Sus scrofa Glycogen [starch] synthase (GYS1) [F1RIP1]

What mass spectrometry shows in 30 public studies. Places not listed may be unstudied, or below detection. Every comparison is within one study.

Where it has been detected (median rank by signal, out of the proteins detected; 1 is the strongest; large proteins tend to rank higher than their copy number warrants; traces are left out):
- longissimus dorsi muscle [rank 290 of 5100 (1 study)]
- left ventricle [rank 330 of 5000 (1 study)]
- skeletal muscle [rank 220 of 1900 (2 studies, 150 to 290)]
- right ventricle [rank 420 of 5000 (1 study)]
- left atrium [rank 500 of 5200 (1 study)]
- right atrium [rank 500 of 5200 (1 study)]
- heart left ventricle [rank 390 of 2400 (2 studies, 350 to 430)]
- heart [rank 340 of 1400 (1 study)]
- vocal fold [rank 480 of 1600 (1 study)]
- skeletal muscle [rank 340 of 780 (1 study)]
- breast [rank 570 of 2200 (1 study)]
- heart [rank 630 of 2400 (1 study)]
- airway leukocytes [rank 1000 of 2400 (1 study)]
- fermented sausage (Sus scrofa with Lactococcus lactis) [rank 950 of 1900 (1 study)]
- granulosa cells [rank 1500 of 4300 (1 study)]
- proximal colon [rank 1400 of 3500 (1 study)]
- peripheral blood mononuclear cells [rank 1300 of 2800 (1 study)]
- lung [rank 1900 of 6100 (1 study)]
- pancreatic ductal organoids [rank 2300 of 8300 (1 study)]
- artery [rank 1200 of 2100 (1 study)]
- anterior pituitary cells [rank 2300 of 6400 (1 study)]
- IPEC-J2 cells (Sus scrofa with Salmonella enterica) [rank 1300 of 2100 (1 study)]
- lung upper lobe [rank 1700 of 2900 (1 study)]
- endometrium [rank 2200 of 5100 (1 study)]
- lung lower lobe [rank 1800 of 3200 (1 study)]
- lung [rank 2300 of 4600 (1 study)]
- cecum [rank 2100 of 3500 (1 study)]
- distal colon [rank 2000 of 3200 (1 study)]
- pancreas [rank 3000 of 6500 (2 studies, 2200 to 3800)]
- caudate nucleus [rank 2800 of 5100 (1 study)]
- cerebral cortex [rank 2800 of 4600 (1 study)]
- liver [rank 3900 of 5600 (1 study)]

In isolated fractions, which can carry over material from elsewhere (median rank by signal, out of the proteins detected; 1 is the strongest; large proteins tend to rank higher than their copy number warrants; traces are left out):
- heart, extracellular matrix [rank 86 of 530 (1 study)]
- breast, decellularized extracellular matrix [rank 280 of 1300 (1 study)]
- gastric parietal cells, tubulovesicles [rank 430 of 2400 (1 study)]

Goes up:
- 240 days vs 60 days of age [backfat of Ningxiang barrow pigs]: 1.4x (n=3)
- 6 months vs 0 months old, small-body Lijiang pigs [longissimus dorsi muscle of small-body Lijiang pigs]: 1.5x (n=3)
- storage at 10 C for 72 hours vs fresh [exudate from pork longissimus lumborum muscle, peptides below 10 kDa]: quantified only in 10 C (n=3)